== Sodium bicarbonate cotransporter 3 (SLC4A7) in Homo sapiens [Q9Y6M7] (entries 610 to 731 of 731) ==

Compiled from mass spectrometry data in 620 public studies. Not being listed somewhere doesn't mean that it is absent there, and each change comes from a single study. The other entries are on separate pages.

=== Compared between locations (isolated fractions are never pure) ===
nuclear vs cytoplasmic fraction, mock-infected, in Homo sapiens foreskin fibroblasts: 1.6-fold higher (n=3)
hepatic stellate cells vs hepatocytes, in Homo sapiens: quantified only in Stellate cells (n=3)
HLE cells vs PH5CH hepatocytes, in Homo sapiens: 4.6-fold higher (n=3)
HUVECs vs iPSCs, in Homo sapiens: 2.2-fold lower (n=3)
hiPS cells vs HEK293 cells, both carrying inducible KRAB-dCas9, in Homo sapiens: 9-fold higher (n=3)
30,000 g pellet vs 10,000 g pellet, in extracellular vesicles from conditioned medium of human Jurkat cells: 1.6-fold higher (n=3)
100,000 g pellet vs 10,000 g pellet, in extracellular vesicles from conditioned medium of human Jurkat cells: 1.7-fold higher (n=3)
MoVes vs small EVs, in extracellular vesicles from human MDA-MB-231 breast cancer cells: 1.7-fold higher (n=3)
nucleus vs cytosol, in human neural stem cells: 1.9-fold higher (n=4)
RKO cells vs iPSCs, in Homo sapiens: 1.5-fold higher (n=3)
RS4;11 B-ALL cells vs EBV B lymphoblastoid cells, in Homo sapiens cell surface: 2.1-fold higher (n=3)
small extracellular vesicles vs cell lysate, in human SW480 colorectal cancer cells: 15-fold higher (n=3)
large extracellular vesicles vs cell lysate, in human SW480 colorectal cancer cells: 17-fold higher (n=3)
small membrane-bound remnants vs cell lysate, in human SW480 colorectal cancer cells: 13-fold higher (n=3)
small extracellular vesicles vs cell lysate, in human SW620 colorectal cancer cells: 99-fold higher (n=3)
large extracellular vesicles vs cell lysate, in human SW620 colorectal cancer cells: 87-fold higher (n=3)
small membrane-bound remnants vs cell lysate, in human SW620 colorectal cancer cells: 71-fold higher (n=3)
fibroblast-like synoviocytes vs mesenchymal stromal cells, in Homo sapiens: 2.2-fold lower (n=5)
extracellular vesicles vs whole cell lysate, in Homo sapiens trophectoderm stem cells: 23-fold higher (n=6)

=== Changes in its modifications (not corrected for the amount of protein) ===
K34 ubiquitylation (GlyGly on lysine) (Q9Y6M7): atrial fibrillation vs sinus rhythm, in left atrial appendage tissue of patients undergoing cardiac valve surgery: 2.6-fold higher (n=3)
K34 ubiquitination (GlyGly on lysine) (Q9Y6M7): 3-IB-PP1 (5 min) vs DMSO, in human TMD8 B-cell lymphoma cells expressing analog-sensitive CSK-T266G: 3.5-fold higher (n=3)
S1176 phosphorylation (Q9Y6M7): tamoxifen-resistant (TAMR) vs parental, both serum-starved and unstimulated, in human MCF7 breast cancer cells: 7.2-fold higher (n=3)
S1176 phosphorylation (Q9Y6M7): 10% serum (10 min) vs untreated, in human ML-1 cells: 4.4-fold lower (n=4)
S1176 phosphorylation (Q9Y6M7): cisplatin for 24 h vs untreated, V5 control cells, in human OVCAR5 ovarian cancer cells: 2-fold lower (n=4)
S1176 phosphorylation (Q9Y6M7): cisplatin for 24 h vs untreated, V5-CT45 cells, in human OVCAR5 ovarian cancer cells: 3-fold lower (n=4)
S1176 phosphorylation (Q9Y6M7): USP7 inhibitor (4 h) vs untreated, in human retinal pigment epithelial cells: 1.4-fold higher (n=2)
S1176 phosphorylation (Q9Y6M7): okadaic acid vs untreated, in human retinal pigment epithelial cells: 3.3-fold higher (n=3)
S1176 phosphorylation (Q9Y6M7): DYRK1A(WT)-SFB overexpression vs parental, in human RPE-1 retinal pigment epithelial cells: 1.5-fold higher (n=4)
S1176 phosphorylation (Q9Y6M7): kinase-dead DYRK1A(K188R)-SFB vs wild-type DYRK1A-SFB overexpression, in human RPE-1 retinal pigment epithelial cells: 1.6-fold lower (n=4)
S1176 phosphorylation (Q9Y6M7): hypoxia and glucose deprivation vs normoxia and glucose-replete, in human T24 bladder cancer cells: 2.3-fold higher (n=3)
S1176 phosphorylation (Q9Y6M7): DYRK1A knockdown (doxycycline 72 h) vs same cells without doxycycline, in human U251 glioblastoma cells carrying doxycycline-inducible shRNA: 3.4-fold lower (n=4)
S1188 phosphorylation (Q9Y6M7): cisplatin for 24 h vs untreated, V5 control cells, in human OVCAR5 ovarian cancer cells: 2.2-fold lower (n=4)
S1188 phosphorylation (Q9Y6M7): cisplatin for 24 h vs untreated, V5-CT45 cells, in human OVCAR5 ovarian cancer cells: 2.1-fold lower (n=4)
S1188 phosphorylation (Q9Y6M7): vvDD-IL2 vaccinia virus infection vs mock, in human PANC-1 pancreatic carcinoma cells: 1.5-fold lower (n=4)
S1194 phosphorylation (Q9Y6M7): 30 min anti-IgM stimulation vs unstimulated, both with DMSO solvent, in human BL-2 Burkitt lymphoma cells: 1.9-fold higher (n=2)
S1213 phosphorylation (Q9Y6M7): MRTX1257 (72 h) vs DMSO, in human NCI-H358 lung cancer cells: 2.3-fold lower (n=4)
S1213 phosphorylation (Q9Y6M7): MRTX1257 (24 h) vs DMSO, in human MIA PaCa-2 pancreatic cancer cells: 1.5-fold lower (n=4)
S1213 phosphorylation (Q9Y6M7): okadaic acid vs untreated, in human retinal pigment epithelial cells: 1.5-fold higher (n=3)
S1213 phosphorylation (Q9Y6M7): DYRK1A(WT)-SFB overexpression vs parental, in human RPE-1 retinal pigment epithelial cells: 1.5-fold higher (n=4)
S1213 phosphorylation (Q9Y6M7): kinase-dead DYRK1A(K188R)-SFB vs wild-type DYRK1A-SFB overexpression, in human RPE-1 retinal pigment epithelial cells: 1.6-fold lower (n=4)
S150 phosphorylation (Q9Y6M7): HBSS starvation (1 h) vs fed DMEM, in human A549 cells: 1.9-fold lower (n=6)
S233 phosphorylation (Q9Y6M7): CT45 siRNA vs control siRNA, untreated, in human 59M ovarian cancer cells: 2.1-fold lower (n=4)
S233 phosphorylation (Q9Y6M7): HBSS starvation (1 h) vs fed DMEM, in human A549 cells: 1.8-fold lower (n=6)
S233 phosphorylation (Q9Y6M7): activation for 6 h vs unstimulated, in human Jurkat T cells: 1.6-fold lower (n=3)
S233 phosphorylation (Q9Y6M7): activation for 18 h vs unstimulated, in human Jurkat T cells: 1.7-fold lower (n=3)
S233 phosphorylation (Q9Y6M7): tamoxifen-resistant (TAMR) vs parental, both serum-starved and unstimulated, in human MCF7 breast cancer cells: 6.7-fold higher (n=3)
S233 phosphorylation (Q9Y6M7): cisplatin for 24 h vs untreated, V5 control cells, in human OVCAR5 ovarian cancer cells: 2.6-fold lower (n=4)
S233 phosphorylation (Q9Y6M7): cisplatin for 24 h vs untreated, V5-CT45 cells, in human OVCAR5 ovarian cancer cells: 3.6-fold lower (n=4)
S233 phosphorylation (Q9Y6M7): 2 µM rosiglitazone vs solvent control, in differentiated human SGBS adipocytes at day 12: 4.7-fold lower (n=4)
S233 phosphorylation (Q9Y6M7): differentiated adipocytes (solvent) vs preadipocytes, in differentiated human SGBS adipocytes at day 12 vs human SGBS preadipocytes: 3.8-fold higher (n=4)
S233 phosphorylation (Q9Y6M7): 4 days vs 0 min of differentiation, in human pluripotent stem cells differentiating into cerebral organoids: 2.1-fold higher (n=4)
S233 phosphorylation (Q9Y6M7): hypertonic shock for 5 min vs untreated control, in human WTC11 induced pluripotent stem cells in pluripotency medium: 3-fold higher (n=4)
S242 phosphorylation (Q9Y6M7): hypoxia and glucose deprivation vs normoxia and glucose-replete, in human 5637 bladder cancer cells: 3.1-fold higher (n=3)
S242 phosphorylation (Q9Y6M7): 30 min anti-IgM stimulation vs unstimulated, both with DMSO solvent, in human BL-2 Burkitt lymphoma cells: 1.4-fold lower (n=2)
S242 phosphorylation (Q9Y6M7): 10% serum (10 min) vs untreated, in human cardiac myocytes (HCM) in culture: 3.3-fold lower (n=4)
S242 phosphorylation (Q9Y6M7): 10% serum (10 min) vs untreated, in human DLD-1 cells: 5.4-fold lower (n=4)
S242 phosphorylation (Q9Y6M7): MRTX1257 (24 h) vs DMSO, in human NCI-H358 lung cancer cells: 1.4-fold lower (n=4)
S242 phosphorylation (Q9Y6M7): 10% serum (10 min) vs untreated, in human HaCaT cells: 3.3-fold lower (n=4)
S242 phosphorylation (Q9Y6M7): 10% serum (10 min) vs untreated, in human MIA PaCa-2 cells: 2.4-fold lower (n=4)
S242 phosphorylation (Q9Y6M7): 10% serum (10 min) vs untreated, in human ML-1 cells: 2.6-fold lower (n=4)
S242 phosphorylation (Q9Y6M7): z-VAD-FMK added to carfilzomib vs carfilzomib alone, in human MM.1S multiple myeloma cells: 2.3-fold higher (n=3)
S242 phosphorylation (Q9Y6M7): M2a (M-CSF, then IL-4 and IL-13) vs M1 (GM-CSF, then LPS and IFN-γ), in primary human monocyte-derived macrophages differentiated in vitro from blood CD14+ monocytes: 7.5-fold higher (n=4)
S242 phosphorylation (Q9Y6M7): vvDD-IL2 vaccinia virus infection vs mock, in human PANC-1 pancreatic carcinoma cells: 1.3-fold lower (n=4)
S242 phosphorylation (Q9Y6M7): USP7 inhibitor (2 h) vs untreated, in human retinal pigment epithelial cells: 2.7-fold lower (n=3)
S242 phosphorylation (Q9Y6M7): USP7 inhibitor (4 h) vs untreated, in human retinal pigment epithelial cells: 3.7-fold lower (n=2)
S242 phosphorylation (Q9Y6M7): DYRK1A(WT)-SFB overexpression vs parental, in human RPE-1 retinal pigment epithelial cells: 2.1-fold higher (n=4)
S242 phosphorylation (Q9Y6M7): kinase-dead DYRK1A(K188R)-SFB vs wild-type DYRK1A-SFB overexpression, in human RPE-1 retinal pigment epithelial cells: 2.1-fold lower (n=4)
S242 phosphorylation (Q9Y6M7): 2 µM rosiglitazone vs solvent control, in differentiated human SGBS adipocytes at day 12: 5.2-fold lower (n=4)
S242 phosphorylation (Q9Y6M7): differentiated adipocytes (solvent) vs preadipocytes, in differentiated human SGBS adipocytes at day 12 vs human SGBS preadipocytes: 23-fold higher (n=4)
S242 phosphorylation (Q9Y6M7): MRTX1257 (24 h) vs DMSO, in human SW837 colorectal cancer cells: 1.5-fold lower (n=4)
S242 phosphorylation (Q9Y6M7): MRTX1257 (72 h) vs DMSO, in human SW837 colorectal cancer cells: 1.9-fold lower (n=4)
S242 phosphorylation (Q9Y6M7): hypoxia and glucose deprivation vs normoxia and glucose-replete, in human T24 bladder cancer cells: 2.7-fold higher (n=3)
S242 phosphorylation (Q9Y6M7): 10 µM L41 (72 h) vs untreated, in human U251 glioblastoma cells: 1.5-fold lower (n=4)
S242 phosphorylation (Q9Y6M7): DYRK1A knockdown (doxycycline 72 h) vs same cells without doxycycline, in human U251 glioblastoma cells carrying doxycycline-inducible shRNA: 3.1-fold lower (n=4)
S403 phosphorylation (Q9Y6M7): MRTX1257 (72 h) vs DMSO, in human NCI-H358 lung cancer cells: 1.8-fold lower (n=4)
S403 phosphorylation (Q9Y6M7): doxycycline-induced KRAS G12D vs vehicle, in human iPSC-derived alveolar epithelial type 2 cells carrying doxycycline-inducible KRAS G12D: 1.3-fold higher (n=4)
S403 phosphorylation (Q9Y6M7): M2a (M-CSF, then IL-4 and IL-13) vs M1 (GM-CSF, then LPS and IFN-γ), in primary human monocyte-derived macrophages differentiated in vitro from blood CD14+ monocytes: 6.1-fold higher (n=4)
S403 phosphorylation (Q9Y6M7): cisplatin for 24 h vs untreated, V5-CT45 cells, in human OVCAR5 ovarian cancer cells: 3.6-fold higher (n=4)
S403 phosphorylation (Q9Y6M7): LB-100 (4 µM, 12 h) vs untreated, in human SW-480 colorectal adenocarcinoma cells: 1.6-fold lower (n=4)
S403 phosphorylation (Q9Y6M7): DYRK1A knockdown (doxycycline 72 h) vs same cells without doxycycline, in human U251 glioblastoma cells carrying doxycycline-inducible shRNA: 4-fold lower (n=4)
S403 phosphorylation (Q9Y6M7): DYRK1A shRNA vs scramble control, both with doxycycline for 48 h, in human U251 glioblastoma cells carrying doxycycline-inducible shRNA: 2.7-fold lower (n=4)
S403 phosphorylation (Q9Y6M7): DYRK1A shRNA vs scramble control, both with doxycycline for 72 h, in human U251 glioblastoma cells carrying doxycycline-inducible shRNA: 3.5-fold lower (n=4)
S407 phosphorylation (Q9Y6M7): hypoxia and glucose deprivation vs normoxia and glucose-replete, in human 5637 bladder cancer cells: 4.4-fold higher (n=3)
S407 phosphorylation (Q9Y6M7): monkeypox virus infection (24 h) vs mock, in human foreskin fibroblast HFF-1 cells: 1.6-fold higher (n=5)
S407 phosphorylation (Q9Y6M7): activation for 6 h vs unstimulated, in human Jurkat T cells: 1.8-fold lower (n=3)
S407 phosphorylation (Q9Y6M7): DYRK1B-SFB overexpression (doxycycline, 36 h) vs DYRK1B control line, in human RPE1 epithelial cells: 1.7-fold higher (n=2)
S407 phosphorylation (Q9Y6M7): DYRK1A(WT)-SFB overexpression vs parental, in human RPE-1 retinal pigment epithelial cells: 3.6-fold higher (n=4)
S407 phosphorylation (Q9Y6M7): kinase-dead DYRK1A(K188R)-SFB vs wild-type DYRK1A-SFB overexpression, in human RPE-1 retinal pigment epithelial cells: 2.1-fold lower (n=4)
S412 phosphorylation (Q9Y6M7): 30 min anti-IgM stimulation vs unstimulated, both with DMSO solvent, in human BL-2 Burkitt lymphoma cells: 1.5-fold lower (n=2)
S52 phosphorylation (Q9Y6M7): calcium ionophore-derived EVs (30 min) vs PBS, in human HMEC-1 microvascular endothelial cells: 2.2-fold lower (n=3)
S55 phosphorylation (Q9Y6M7): 10% serum (10 min) vs untreated, in human BT-474 cells: 2.9-fold lower (n=4)
S55 phosphorylation (Q9Y6M7): cisplatin for 24 h vs untreated, V5 control cells, in human OVCAR5 ovarian cancer cells: 3.7-fold lower (n=4)
S55 phosphorylation (Q9Y6M7): lipid-tethered Siglec-9 glycopolypeptide vs vehicle, both with LPS for 5 min, in CMAS knockout THP-1 macrophages stimulated with LPS: 1.6-fold lower (n=3)
S556 phosphorylation (Q9Y6M7): 10% serum (10 min) vs untreated, in human ML-1 cells: 1.6-fold higher (n=4)
S556 phosphorylation (Q9Y6M7): M2a (M-CSF, then IL-4 and IL-13) vs M1 (GM-CSF, then LPS and IFN-γ), in primary human monocyte-derived macrophages differentiated in vitro from blood CD14+ monocytes: 8-fold higher (n=4)
S556 phosphorylation (Q9Y6M7): vvDD-IL2 vaccinia virus infection vs mock, in human PANC-1 pancreatic carcinoma cells: 1.3-fold lower (n=4)
S556 phosphorylation (Q9Y6M7): 4 days vs 0 min of differentiation, in human pluripotent stem cells differentiating into cerebral organoids: 1.3-fold higher (n=4)
S76 phosphorylation (Q9Y6M7): vvDD-IL2 vaccinia virus infection vs mock, in human PANC-1 pancreatic carcinoma cells: 1.4-fold lower (n=4)
S84 phosphorylation (Q9Y6M7): CT45 siRNA vs control siRNA, untreated, in human 59M ovarian cancer cells: 2.5-fold lower (n=4)
S84 phosphorylation (Q9Y6M7): CT45 siRNA vs control siRNA, carboplatin, in human 59M ovarian cancer cells: 2.8-fold lower (n=4)
S84 phosphorylation (Q9Y6M7): MRTX1257 (24 h) vs DMSO, in human NCI-H358 lung cancer cells: 1.5-fold lower (n=4)
S84 phosphorylation (Q9Y6M7): MRTX1257 (72 h) vs DMSO, in human NCI-H358 lung cancer cells: 2.8-fold lower (n=4)
S84 phosphorylation (Q9Y6M7): MRTX1257 (24 h) vs DMSO, in human MIA PaCa-2 pancreatic cancer cells: 1.4-fold lower (n=4)
S84 phosphorylation (Q9Y6M7): M2a (M-CSF, then IL-4 and IL-13) vs M1 (GM-CSF, then LPS and IFN-γ), in primary human monocyte-derived macrophages differentiated in vitro from blood CD14+ monocytes: 6.8-fold higher (n=4)
S84 phosphorylation (Q9Y6M7): DYRK1A(WT)-SFB overexpression vs parental, in human RPE-1 retinal pigment epithelial cells: 1.7-fold higher (n=4)
S84 phosphorylation (Q9Y6M7): kinase-dead DYRK1A(K188R)-SFB vs wild-type DYRK1A-SFB overexpression, in human RPE-1 retinal pigment epithelial cells: 1.5-fold lower (n=4)
S84 phosphorylation (Q9Y6M7): 2 µM rosiglitazone vs solvent control, in differentiated human SGBS adipocytes at day 12: 2.3-fold lower (n=4)
S84 phosphorylation (Q9Y6M7): MRTX1257 (24 h) vs DMSO, in human SW837 colorectal cancer cells: 1.5-fold lower (n=4)
S84 phosphorylation (Q9Y6M7): MRTX1257 (72 h) vs DMSO, in human SW837 colorectal cancer cells: 1.8-fold lower (n=4)
S84 phosphorylation (Q9Y6M7): DYRK1A knockdown (doxycycline 72 h) vs same cells without doxycycline, in human U251 glioblastoma cells carrying doxycycline-inducible shRNA: 2.8-fold lower (n=4)
S84 phosphorylation (Q9Y6M7): DYRK1A shRNA vs scramble control, both with doxycycline for 48 h, in human U251 glioblastoma cells carrying doxycycline-inducible shRNA: 2-fold lower (n=4)
S84 phosphorylation (Q9Y6M7): DYRK1A shRNA vs scramble control, both with doxycycline for 72 h, in human U251 glioblastoma cells carrying doxycycline-inducible shRNA: 2.6-fold lower (n=4)
S86 phosphorylation (Q9Y6M7): 10% serum (10 min) vs untreated, in human HaCaT cells: 43-fold higher (n=4)
T1167 phosphorylation (Q9Y6M7): cisplatin for 24 h vs untreated, V5 control cells, in human OVCAR5 ovarian cancer cells: 1.8-fold lower (n=4)
T1167 phosphorylation (Q9Y6M7): cisplatin for 24 h vs untreated, V5-CT45 cells, in human OVCAR5 ovarian cancer cells: 2.5-fold lower (n=4)
T1167 phosphorylation (Q9Y6M7): DYRK1A(WT)-SFB overexpression vs parental, in human RPE-1 retinal pigment epithelial cells: 1.9-fold higher (n=4)
T1167 phosphorylation (Q9Y6M7): kinase-dead DYRK1A(K188R)-SFB vs wild-type DYRK1A-SFB overexpression, in human RPE-1 retinal pigment epithelial cells: 1.4-fold lower (n=4)
T1167 and/or S1176 phosphorylation (Q9Y6M7): CT45 siRNA vs control siRNA, untreated, in human 59M ovarian cancer cells: 2.6-fold lower (n=4)
T408 phosphorylation (Q9Y6M7): 30 min anti-IgM stimulation vs unstimulated, both with DMSO solvent, in human BL-2 Burkitt lymphoma cells: 1.4-fold lower (n=2)
T408 phosphorylation (Q9Y6M7): vvDD-IL2 vaccinia virus infection vs mock, in human PANC-1 pancreatic carcinoma cells: 1.3-fold higher (n=4)
T557 phosphorylation (Q9Y6M7): vvDD-IL2 vaccinia virus infection vs mock, in human PANC-1 pancreatic carcinoma cells: 1.4-fold lower (n=4)
T89 phosphorylation (Q9Y6M7): vvDD-IL2 vaccinia virus infection vs mock, in human PANC-1 pancreatic carcinoma cells: 1.9-fold lower (n=4)